Title: Early protein changes 8 hours after dexamethasone induction of Multicilin in Xenopus laevis A6-MCI kidney cells

A6-MCI cells are frog kidney epithelial cells engineered so that dexamethasone turns on Multicilin, the transcriptional regulator that drives multiciliated cell differentiation. Here cells exposed to 100 nM dexamethasone for 8 hours are compared with uninduced cells in the same low-serum medium. Dexamethasone is also a synthetic glucocorticoid, and A6 cells are a classic corticosteroid-responsive kidney model.

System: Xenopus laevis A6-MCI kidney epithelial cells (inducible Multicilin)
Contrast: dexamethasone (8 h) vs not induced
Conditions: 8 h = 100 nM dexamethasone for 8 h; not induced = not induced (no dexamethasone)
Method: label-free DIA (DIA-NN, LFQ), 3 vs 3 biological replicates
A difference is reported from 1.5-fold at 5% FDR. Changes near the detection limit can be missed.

Of 5660 proteins compared, 20 were higher and 11 lower in “8 h” than in “not induced”.

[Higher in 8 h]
gene	protein_name	fold	same_direction_in	q
rarres1.L	Retinoic acid receptor responder (Tazarotene induced) 1 L homeolog isoform X1	8.7-fold	3/3	0.002
tfcp2l1.L	Lbp-9-prov protein	7.5-fold	3/3	0.0007
txnip.L	MGC78889 protein	6.6-fold	3/3	0.002
rhpn2-b	Rhophilin-2-B	6-fold	3/3	0.0007
olfm4.L	Olfactomedin 4 L homeolog precursor	5.2-fold	3/3	0.01
tcp11l2.L	T-complex protein 11-like protein 2 isoform X1	5.2-fold	3/3	0.004
glul-like.1.S	Glutamine synthetase	5.1-fold	3/3	0.02
egfr.L	Receptor protein-tyrosine kinase	4-fold	3/3	0.0007
tbx2-a	T-box transcription factor TBX2-A	3.9-fold	3/3	0.002
hvcn1	Voltage-gated hydrogen channel 1	2.3-fold	3/3	0.004
LOC108702973	Cordon-bleu protein-like 1 isoform X1	2.2-fold	3/3	0.002
kcnj16.L	Inward rectifier potassium channel 16	2.1-fold	3/3	0.03
atp1b1.S	Sodium/potassium-transporting ATPase subunit beta	2.1-fold	3/3	0.002
atp1a1.S	Sodium/potassium-transporting ATPase subunit alpha	2.1-fold	3/3	0.001
plin2.L	Perilipin	2-fold	3/3	0.01
cldn3.L	Claudin	1.8-fold	3/3	0.003
nt5dc3.L	5'-nucleotidase domain-containing protein 3-like isoform X1	1.5-fold	3/3	0.01
dsp.L	Desmoplakin isoform X1	1.5-fold	3/3	0.01

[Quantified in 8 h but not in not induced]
gene_name	protein_name	replicates_detected
cyp24a1.L	1,25-dihydroxyvitamin D(3) 24-hydroxylase, mitochondrial isoform X1	3/3
LOC108719568	Thiosulfate sulfurtransferase	3/3

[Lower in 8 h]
gene	description	fold	same_direction_in	q
fgfbp1.L	Fibroblast growth factor-binding protein 1	3.1-fold	3/3	0.002
pcsk9.S	Proprotein convertase subtilisin/kexin type 9	2.7-fold	2/2	0.02
gyg1.S	Glycogenin 1 S homeolog isoform X1	2.3-fold	3/3	0.002
ccnd2	G1/S-specific cyclin-D2	2.1-fold	3/3	0.03
thbs1.L	MGC64438 protein	1.9-fold	3/3	0.04
LOC108705812	Serine protease	1.8-fold	3/3	0.02
tfe3.S	LOC495043 protein	1.8-fold	3/3	0.02
lama5.L	Laminin subunit alpha-5 isoform X1	1.7-fold	3/3	0.01
MGC52622	MGC52622 protein	1.6-fold	3/3	0.02
LOC121402185	Interleukin-17 receptor E-like	1.5-fold	3/3	0.01
cxadr.L	Coxsackievirus and adenovirus receptor homolog isoform X1	1.5-fold	3/3	0.02

Glutamine synthetase, TXNIP and both Na+/K+-ATPase subunits are well-known glucocorticoid-responsive genes, so much of this early response may come from dexamethasone acting through the cells' own steroid receptors and not from Multicilin.